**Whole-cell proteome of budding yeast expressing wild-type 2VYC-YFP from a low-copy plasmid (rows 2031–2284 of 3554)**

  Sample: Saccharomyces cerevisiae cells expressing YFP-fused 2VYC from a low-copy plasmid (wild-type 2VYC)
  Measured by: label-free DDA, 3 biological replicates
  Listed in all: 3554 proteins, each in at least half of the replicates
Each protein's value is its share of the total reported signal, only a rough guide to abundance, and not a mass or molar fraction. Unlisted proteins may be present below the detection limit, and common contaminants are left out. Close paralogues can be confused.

| rank | symbol | name | share (ppm) |
| --- | --- | --- | --- |
| 2031 | ALG5 | Dolichyl-phosphate beta-glucosyltransferase | 52 |
| 2032 | KAE1 | tRNA N6-adenosine threonylcarbamoyltransferase | 52 |
| 2033 | DUO1 | DASH complex subunit DUO1 | 52 |
| 2034 | FCF2 | rRNA-processing protein FCF2 | 52 |
| 2035 | SMB1 | Small nuclear ribonucleoprotein-associated protein B | 51 |
| 2036 | SMC4 | Structural maintenance of chromosomes protein 4 | 51 |
| 2037 | MGR1 | Mitochondrial inner membrane i-AAA protease supercomplex subunit MGR1 | 51 |
| 2038 | 52_1m3u-wt |  | 51 |
| 2039 | SSH1 | Sec sixty-one protein homolog | 51 |
| 2040 | RFA3 | Replication factor A protein 3 | 51 |
| 2041 | TCD1 | tRNA threonylcarbamoyladenosine dehydratase 1 | 51 |
| 2042 | TBF1 | Protein TBF1 | 51 |
| 2043 | XKS1 | Xylulose kinase | 51 |
| 2044 | CUZ1 | CDC48-associated ubiquitin-like/zinc finger protein 1 | 51 |
| 2045 | BUD3 | Bud site selection protein 3 | 51 |
| 2046 | YMR209C | Uncharacterized protein YMR209C | 51 |
| 2047 | GGA1 | ADP-ribosylation factor-binding protein GGA1 | 51 |
| 2048 | HXT3 | Low-affinity glucose transporter HXT3 | 51 |
| 2049 | CDC14 | Tyrosine-protein phosphatase CDC14 | 51 |
| 2050 | INO1 | Inositol-3-phosphate synthase | 51 |
| 2051 | SNU114 | Pre-mRNA-splicing factor SNU114 | 51 |
| 2052 | RIO1 | Serine/threonine-protein kinase RIO1 | 51 |
| 2053 | GCN2 | eIF-2-alpha kinase GCN2 | 51 |
| 2054 | TDA1 | Serine/threonine-protein kinase TDA1 | 50 |
| 2055 | YNL115C | Uncharacterized vacuolar membrane protein YNL115C | 50 |
| 2056 | YLR413W | Cell membrane protein YLR413W | 50 |
| 2057 | KCS1 | Inositol hexakisphosphate kinase 1 | 50 |
| 2058 | SRB7 | Mediator of RNA polymerase II transcription subunit 21 | 50 |
| 2059 | DNF1 | Phospholipid-transporting ATPase DNF1 | 50 |
| 2060 | ALG2 | Alpha-1,3/1,6-mannosyltransferase ALG2 | 50 |
| 2061 | BUD6 | Bud site selection protein 6 | 50 |
| 2062 | GAL83 | SNF1 protein kinase subunit beta-3 | 50 |
| 2063 | TUB4 | Tubulin gamma chain | 50 |
| 2064 | RPC25 | DNA-directed RNA polymerase III subunit RPC8 | 50 |
| 2065 | DBP6 | ATP-dependent RNA helicase DBP6 | 50 |
| 2066 | HSU1 | Homocysteine/cysteine synthase | 50 |
| 2067 | DRS2 | Phospholipid-transporting ATPase DRS2 | 50 |
| 2068 | PEP3 | Vacuolar membrane protein PEP3 | 50 |
| 2069 | SCH9 | Serine/threonine-protein kinase SCH9 | 50 |
| 2070 | LSM5 | LSM complex subunit LSM5 | 50 |
| 2071 | NMD2 | Nonsense-mediated mRNA decay protein 2 | 50 |
| 2072 | SED5 | Integral membrane protein SED5 | 50 |
| 2073 | TYR1 | Prephenate dehydrogenase [NADP(+)] | 50 |
| 2074 | MDV1 | Mitochondrial division protein 1 | 50 |
| 2075 | YCR043C | Uncharacterized protein YCR043C | 50 |
| 2076 | PEX25 | Peroxisomal membrane protein PEX25 | 50 |
| 2077 | BET1 | Protein transport protein BET1 | 50 |
| 2078 | RPM2 | Ribonuclease P protein component, mitochondrial | 50 |
| 2079 | DPB2 | DNA polymerase epsilon subunit B | 50 |
| 2080 | SGN1 | RNA-binding protein SGN1 | 50 |
| 2081 | RPP1 | Ribonuclease P/MRP protein subunit RPP1 | 50 |
| 2082 | BUD17 | Putative pyridoxal kinase BUD17 | 49 |
| 2083 | SPT7 | SAGA complex subunit SPT7 | 49 |
| 2084 | FBP26 | Fructose-2,6-bisphosphatase | 49 |
| 2085 | NOP15 | Ribosome biogenesis protein 15 | 49 |
| 2086 | FIP1 | Pre-mRNA polyadenylation factor FIP1 | 49 |
| 2087 | DAP1 | Damage response protein 1 | 49 |
| 2088 | AIM29 | Altered inheritance rate of mitochondria protein 29 | 49 |
| 2089 | SRN2 | Protein SRN2 | 49 |
| 2090 | VAN1 | Mannan polymerase I complex VAN1 subunit | 49 |
| 2091 | LYS20 | Homocitrate synthase, cytosolic isozyme | 49 |
| 2092 | GAS5 | 1,3-beta-glucanosyltransferase GAS5 | 49 |
| 2093 | ARE2 | Sterol O-acyltransferase 2 | 49 |
| 2094 | EAF3 | Chromatin modification-related protein EAF3 | 49 |
| 2095 | YER152C | Uncharacterized protein YER152C | 49 |
| 2096 | UGA2 | Succinate-semialdehyde dehydrogenase [NADP(+)] | 49 |
| 2097 | TOA1 | Transcription initiation factor IIA large subunit | 49 |
| 2098 | TAF10 | SAGA complex/transcription factor TFIID complex subunit TAF10 | 49 |
| 2099 | OXA1 | Mitochondrial inner membrane protein OXA1 | 49 |
| 2100 | REI1 | Cytoplasmic 60S subunit biogenesis factor REI1 | 49 |
| 2101 | FUS3 | Mitogen-activated protein kinase FUS3 | 49 |
| 2102 | BEM1 | Bud emergence protein 1 | 49 |
| 2103 | ASK10 | Activator of SKN7 protein 10 | 49 |
| 2104 | RIM2 | Mitochondrial pyrimidine nucleotide transporter RIM2 | 49 |
| 2105 | GTB1 | Glucosidase 2 subunit beta | 49 |
| 2106 | RRP17 | Ribosomal RNA-processing protein 17 | 49 |
| 2107 | PAM17 | Presequence translocated-associated motor subunit PAM17, mitochondrial | 49 |
| 2108 | PRP21 | Pre-mRNA-splicing factor PRP21 | 49 |
| 2109 | RPL24B | Large ribosomal subunit protein eL24B | 48 |
| 2110 | PGD1 | Mediator of RNA polymerase II transcription subunit 3 | 48 |
| 2111 | VAR1 | Small ribosomal subunit protein uS3m | 48 |
| 2112 | ARC19 | Actin-related protein 2/3 complex subunit 4 | 48 |
| 2113 | RRP40 | Exosome complex component RRP40 | 48 |
| 2114 | SCS7 | Ceramide very long chain fatty acid hydroxylase SCS7 | 48 |
| 2115 | ASM4 | Nucleoporin ASM4 | 48 |
| 2116 | ATP18 | ATP synthase subunit J, mitochondrial | 48 |
| 2117 | MPM1 | Mitochondrial peculiar membrane protein 1 | 48 |
| 2118 | RIM11 | Serine/threonine-protein kinase RIM11/MSD1 | 48 |
| 2119 | CKB2 | Casein kinase II subunit beta' | 48 |
| 2120 | YET1 | Endoplasmic reticulum transmembrane protein 1 | 48 |
| 2121 | UTP25 | U3 small nucleolar RNA-associated protein 25 | 48 |
| 2122 | OSW7 | Outer spore wall protein 7 | 48 |
| 2123 | CTF4 | DNA polymerase alpha-binding protein | 48 |
| 2124 | BNI1 | Protein BNI1 | 48 |
| 2125 | ABZ1 | Aminodeoxychorismate synthase | 48 |
| 2126 | IES3 | Ino eighty subunit 3 | 48 |
| 2127 | OSH3 | Oxysterol-binding protein homolog 3 | 48 |
| 2128 | YER034W | Uncharacterized protein YER034W | 48 |
| 2129 | ICP55 | Intermediate cleaving peptidase 55 | 48 |
| 2130 | RSM27 | Small ribosomal subunit protein mS33 | 48 |
| 2131 | PIB2 | Glutamine sensor PIB2 | 48 |
| 2132 | MED11 | Mediator of RNA polymerase II transcription subunit 11 | 48 |
| 2133 | YSH1 | Endoribonuclease YSH1 | 48 |
| 2134 | GCD10 | tRNA (adenine(58)-N(1))-methyltransferase non-catalytic subunit TRM6 | 47 |
| 2135 | NUF2 | Kinetochore protein NUF2 | 47 |
| 2136 | TOR1 | Serine/threonine-protein kinase TOR1 | 47 |
| 2137 | NAM9 | Small ribosomal subunit protein uS4m | 47 |
| 2138 | RIM20 | pH-response regulator protein palA/RIM20 | 47 |
| 2139 | SRC1 | Inner nuclear membrane protein SRC1 | 47 |
| 2140 | HFA1 | Acetyl-CoA carboxylase, mitochondrial | 47 |
| 2141 | POP2 | Poly(A) ribonuclease POP2 | 47 |
| 2142 | ABZ2 | Aminodeoxychorismate lyase | 47 |
| 2143 | DCS2 | Inactive diphosphatase DCS2 | 47 |
| 2144 | PIH1 | Protein interacting with Hsp90 1 | 47 |
| 2145 | SBE22 | Protein SBE22 | 47 |
| 2146 | SOL1 | 6-phosphogluconolactonase-like protein 1 | 47 |
| 2147 | PBN1 | Protein PBN1 | 47 |
| 2148 | COQ1 | Hexaprenyl pyrophosphate synthase, mitochondrial | 47 |
| 2149 | MED1 | Mediator of RNA polymerase II transcription subunit 1 | 47 |
| 2150 | RTC5 | Restriction of telomere capping protein 5 | 47 |
| 2151 | RER2 | Dehydrodolichyl diphosphate synthase complex subunit RER2 | 47 |
| 2152 | MRPS17 | Small ribosomal subunit protein uS17m | 47 |
| 2153 | RLF2 | Chromatin assembly factor 1 subunit A | 47 |
| 2154 | TRS120 | Trafficking protein particle complex II-specific subunit 120 | 47 |
| 2155 | PPH3 | Serine/threonine-protein phosphatase 4 catalytic subunit | 47 |
| 2156 | GEP4 | Phosphatidylglycerophosphatase GEP4, mitochondrial | 47 |
| 2157 | VMA9 | V-type proton ATPase subunit e | 47 |
| 2158 | NGL2 | RNA exonuclease NGL2 | 47 |
| 2159 | PEX11 | Peroxisomal membrane protein PMP27 | 47 |
| 2160 | ERJ5 | ER-localized J domain-containing protein 5 | 46 |
| 2161 | PSY4 | Serine/threonine-protein phosphatase 4 regulatory subunit 2 | 46 |
| 2162 | YDR248C | Probable gluconokinase | 46 |
| 2163 | GAL11 | Mediator of RNA polymerase II transcription subunit 15 | 46 |
| 2164 | SRB4 | Mediator of RNA polymerase II transcription subunit 17 | 46 |
| 2165 | YNL193W | Uncharacterized protein YNL193W | 46 |
| 2166 | NTA1 | Protein N-terminal amidase | 46 |
| 2167 | SUA7 | Transcription initiation factor IIB | 46 |
| 2168 | BYE1 | Transcription factor BYE1 | 46 |
| 2169 | THP2 | THO complex subunit THP2 | 46 |
| 2170 | ATP14 | ATP synthase subunit H, mitochondrial | 46 |
| 2171 | VTC5 | Vacuole transporter chaperone complex subunit 5 | 46 |
| 2172 | ALG9 | Alpha-1,2-mannosyltransferase ALG9 | 46 |
| 2173 | RPL22B | Large ribosomal subunit protein eL22B | 46 |
| 2174 | PHO11 | Acid phosphatase PHO11 | 46 |
| 2175 | FDC1 | Ferulic acid decarboxylase 1 | 46 |
| 2176 | YCS4 | Condensin complex subunit 1 | 46 |
| 2177 | SOL4 | 6-phosphogluconolactonase 4 | 46 |
| 2178 | CCL1 | Cyclin CCL1 | 46 |
| 2179 | MAM3 | Protein MAM3 | 46 |
| 2180 | HAL5 | Serine/threonine-protein kinase HAL5 | 46 |
| 2181 | DOS2 | Protein DOS2 | 46 |
| 2182 | LDB7 | Chromatin structure-remodeling complex protein RSC14 | 46 |
| 2183 | QCR10 | Cytochrome b-c1 complex subunit 10, mitochondrial | 46 |
| 2184 | SYO1 | Synchronized import protein 1 | 46 |
| 2185 | TCO89 | Target of rapamycin complex 1 subunit TCO89 | 45 |
| 2186 | POS5 | NADH kinase POS5, mitochondrial | 45 |
| 2187 | SNC1 | Synaptobrevin homolog 1 | 45 |
| 2188 | APL1 | AP-2 complex subunit beta | 45 |
| 2189 | SSA3 | Heat shock protein SSA3 | 45 |
| 2190 | YCR016W | Uncharacterized protein YCR016W | 45 |
| 2191 | PRP5 | Pre-mRNA-processing ATP-dependent RNA helicase PRP5 | 45 |
| 2192 | RPB9 | DNA-directed RNA polymerase II subunit RPB9 | 45 |
| 2193 | HLJ1 | Protein HLJ1 | 45 |
| 2194 | APT2 | Adenine phosphoribosyltransferase 2 | 45 |
| 2195 | YMR310C | Putative methyltransferase YMR310C | 45 |
| 2196 | ALG13 | UDP-N-acetylglucosamine transferase subunit ALG13 | 45 |
| 2197 | SPC42 | Spindle pole body component SPC42 | 45 |
| 2198 | TKL2 | Transketolase 2 | 45 |
| 2199 | GRX3 | Monothiol glutaredoxin-3 | 45 |
| 2200 | UBP10 | Ubiquitin carboxyl-terminal hydrolase 10 | 45 |
| 2201 | RPF1 | Ribosome production factor 1 | 45 |
| 2202 | YHR045W | Putative uncharacterized protein YHR045W | 45 |
| 2203 | COQ8 | Atypical kinase COQ8, mitochondrial | 45 |
| 2204 | PAM18 | Mitochondrial import inner membrane translocase subunit TIM14 | 45 |
| 2205 | VID30 | GID complex subunit 1 | 44 |
| 2206 | SIP5 | Protein SIP5 | 44 |
| 2207 | NUP53 | Nucleoporin NUP53 | 44 |
| 2208 | SMD2 | Small nuclear ribonucleoprotein Sm D2 | 44 |
| 2209 | SKI8 | Antiviral protein SKI8 | 44 |
| 2210 | SIF2 | SIR4-interacting protein SIF2 | 44 |
| 2211 | SWP1 | Dolichyl-diphosphooligosaccharide--protein glycosyltransferase subunit SWP1 | 44 |
| 2212 | SEG2 | Eisosome protein SEG2 | 44 |
| 2213 | SMD3 | Small nuclear ribonucleoprotein Sm D3 | 44 |
| 2214 | MSN4 | Zinc finger protein MSN4 | 44 |
| 2215 | GPA2 | Guanine nucleotide-binding protein alpha-2 subunit | 44 |
| 2216 | SDS3 | Transcriptional regulatory protein SDS3 | 44 |
| 2217 | MRPL24 | Large ribosomal subunit protein bL28m | 44 |
| 2218 | WHI4 | Protein WHI4 | 44 |
| 2219 | IMO32 | Probable alcohol acetyltransferase | 44 |
| 2220 | NBP2 | NAP1-binding protein 2 | 44 |
| 2221 | IRR1 | Cohesin subunit SCC3 | 44 |
| 2222 | ECM25 | Protein ECM25 | 44 |
| 2223 | UTP21 | U3 small nucleolar RNA-associated protein 21 | 44 |
| 2224 | YET3 | Endoplasmic reticulum transmembrane protein 3 | 44 |
| 2225 | NRK1 | Nicotinamide riboside kinase | 44 |
| 2226 | PEX1 | Peroxisomal ATPase PEX1 | 44 |
| 2227 | GCY1 | Glycerol 2-dehydrogenase (NADP(+)) | 44 |
| 2228 | YCH1 | CDC25-like phosphatase YCH1 | 44 |
| 2229 | MRPS18 | Small ribosomal subunit protein uS11m | 44 |
| 2230 | NUP100 | Nucleoporin NUP100/NSP100 | 44 |
| 2231 | MRP7 | Large ribosomal subunit protein bL27m | 43 |
| 2232 | GIR2 | Protein GIR2 | 43 |
| 2233 | PDR18 | ABC transporter ATP-binding protein/permease PDR18 | 43 |
| 2234 | RTN2 | Reticulon-like protein 2 | 43 |
| 2235 | ENT4 | Epsin-4 | 43 |
| 2236 | AST2 | Protein AST2 | 43 |
| 2237 | ADA2 | SAGA complex subunit ADA2 | 43 |
| 2238 | RAD52 | DNA repair and recombination protein RAD52 | 43 |
| 2239 | UBX2 | UBX domain-containing protein 2 | 43 |
| 2240 | YPL067C | Uncharacterized protein YPL067C | 43 |
| 2241 | TAF4 | Transcription initiation factor TFIID subunit 4 | 43 |
| 2242 | MRPL51 | Large ribosomal subunit protein mL43 | 43 |
| 2243 | AIM10 | Probable proline--tRNA ligase, mitochondrial | 43 |
| 2244 | TFC1 | Transcription factor tau 95 kDa subunit | 43 |
| 2245 | KSP1 | Serine/threonine-protein kinase KSP1 | 43 |
| 2246 | FMP27 | Protein FMP27, mitochondrial | 43 |
| 2247 | PRP19 | Pre-mRNA-processing factor 19 | 43 |
| 2248 | HMG2 | 3-hydroxy-3-methylglutaryl-coenzyme A reductase 2 | 43 |
| 2249 | CFT1 | Protein CFT1 | 43 |
| 2250 | CAF40 | Protein CAF40 | 43 |
| 2251 | PSK1 | Serine/threonine-protein kinase PSK1 | 43 |
| 2252 | IML1 | Vacuolar membrane-associated protein IML1 | 43 |
| 2253 | PEA2 | Protein PEA2 | 43 |
| 2254 | DCC1 | Sister chromatid cohesion protein DCC1 | 43 |
| 2255 | JSN1 | Protein JSN1 | 43 |
| 2256 | MRPL25 | Large ribosomal subunit protein mL59 | 43 |
| 2257 | COA1 | Cytochrome c oxidase assembly factor 1 | 42 |
| 2258 | POF1 | Nicotinamide mononucleotide adenylyltransferase | 42 |
| 2259 | VPS9 | Vacuolar protein sorting-associated protein 9 | 42 |
| 2260 | PET191 | Mitochondrial protein PET191 | 42 |
| 2261 | BUD22 | Bud site selection protein 22 | 42 |
| 2262 | ECM15 | UPF0045 protein ECM15 | 42 |
| 2263 | ISU2 | Iron sulfur cluster assembly protein 2, mitochondrial | 42 |
| 2264 | PRP40 | Pre-mRNA-processing protein PRP40 | 42 |
| 2265 | BUD4 | Bud site selection protein 4 | 42 |
| 2266 | TFB1 | General transcription and DNA repair factor IIH subunit TFB1 | 42 |
| 2267 | CLP1 | mRNA cleavage and polyadenylation factor CLP1 | 42 |
| 2268 | SMM1 | tRNA-dihydrouridine(20) synthase [NAD(P)+] | 42 |
| 2269 | BUD32 | EKC/KEOPS complex subunit BUD32 | 42 |
| 2270 | NHP6B | Non-histone chromosomal protein 6B | 42 |
| 2271 | RKM4 | Ribosomal lysine N-methyltransferase 4 | 42 |
| 2272 | YLR345W | Putative 6-phosphofructo-2-kinase/fructose-2,6-bisphosphatase YLR345W | 42 |
| 2273 | PEX5 | Peroxisomal targeting signal receptor | 42 |
| 2274 | EMP70 | Transmembrane 9 superfamily member 1 | 42 |
| 2275 | MIC27 | MICOS complex subunit MIC27 | 42 |
| 2276 | IMG2 | Large ribosomal subunit protein mL49 | 42 |
| 2277 | SAM37 | Sorting assembly machinery 37 kDa subunit | 42 |
| 2278 | RSM25 | Small ribosomal subunit protein mS23 | 42 |
| 2279 | SLM1 | Phosphatidylinositol 4,5-bisphosphate-binding protein SLM1 | 42 |
| 2280 | EXP1 | ER export of PMA1 protein 1 | 41 |
| 2281 | FOL3 | Dihydrofolate synthetase | 41 |
| 2282 | HBN1 | Putative nitroreductase HBN1 | 41 |
| 2283 | IOC3 | ISWI one complex protein 3 | 41 |
| 2284 | SAM50 | Sorting assembly machinery 50 kDa subunit | 41 |